# GLYMA_04G222400 Chalcone-flavonone isomerase family protein, Glycine max [A0A0R4J387]

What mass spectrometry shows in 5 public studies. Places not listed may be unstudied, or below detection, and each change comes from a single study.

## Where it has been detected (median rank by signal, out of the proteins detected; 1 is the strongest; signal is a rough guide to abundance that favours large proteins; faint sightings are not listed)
tofu | #380 of 1300 (1 study)
miso (microbial community with Glycine max) | #390 of 1200 (1 study)
leaf | #920 of 4500 (2 studies, 610 to 1200)
radicle | #1100 of 3100 (1 study)
root | #2800 of 5500 (1 study)

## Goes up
roots including hypocotyl of 4-day-old soybean seedlings, cultivar Enrei; flooding (2 days) vs non-flooded, in wild type: 2.8x (n=3)
roots including hypocotyl of 4-day-old soybean seedlings, flooding-tolerant mutant line; flooding (2 days) vs non-flooded, in mutant line: 1.8x (n=3)

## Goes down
first trifoliate leaves of soybean (Williams 82) seedlings grown hydroponically; low phosphate vs high phosphate: 1.9x (n=3)